## At4g04940 Putative WD-repeat membrane protein, Arabidopsis thaliana

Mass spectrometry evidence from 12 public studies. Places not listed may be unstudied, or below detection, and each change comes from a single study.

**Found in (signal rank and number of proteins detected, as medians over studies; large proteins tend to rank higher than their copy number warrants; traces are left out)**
embryo	#180 of 1900 (1 study)
mature pollen	#1700 of 3700 (1 study)
root	#2800 of 6200 (2 studies, 1700 to 3900)
seedling	#4300 of 6100 (1 study)

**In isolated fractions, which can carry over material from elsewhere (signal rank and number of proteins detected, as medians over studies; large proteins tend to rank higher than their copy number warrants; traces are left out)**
inflorescence, nuclei-enriched extract	#530 of 3200 (1 study)
leaf nuclei, nuclear extract	#470 of 1600 (1 study)
root, plasma membrane	#1100 of 4800 (1 study)
cell suspension culture, soluble fraction	#1700 of 6000 (1 study)

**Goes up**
imbibed (48 h) vs after-ripened seeds, monosomal fraction [seeds of Arabidopsis thaliana accession Col-0]: 6.3x (n=3)
imbibed (48 h) vs freshly harvested seeds, polysomal fraction [seeds of Arabidopsis thaliana accession Col-0]: 10x (n=3)

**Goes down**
Cvi-0 vs Col-0, imbibed seeds, monosomal fraction [seeds of Arabidopsis thaliana accession Cvi-0 vs seeds of Arabidopsis thaliana accession Col-0]: 4.6x (n=3)
Cvi-0 vs Col-0, imbibed seeds, polysomal fraction [seeds of Arabidopsis thaliana accession Cvi-0 vs seeds of Arabidopsis thaliana accession Col-0]: 3.6x (n=3)
nitrogen starvation vs control with nitrogen [Arabidopsis thaliana Col-0 plants]: 4.1x (n=4)
nitrogen starvation vs control with nitrogen, in atg5 knockout [Arabidopsis thaliana plants]: quantified only in atg5 control (n=4)
nitrogen starvation vs control with nitrogen, in atg8 nine-gene mutant [Arabidopsis thaliana plants]: quantified only in atg8 control (n=4)

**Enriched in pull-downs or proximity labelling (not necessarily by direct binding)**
VRN1-FLAG line #37 IP vs IP in wild type without the transgene [anti-FLAG immunoprecipitates from crosslinked nuclei of Arabidopsis thaliana seedlings]: 8.6x (n=2)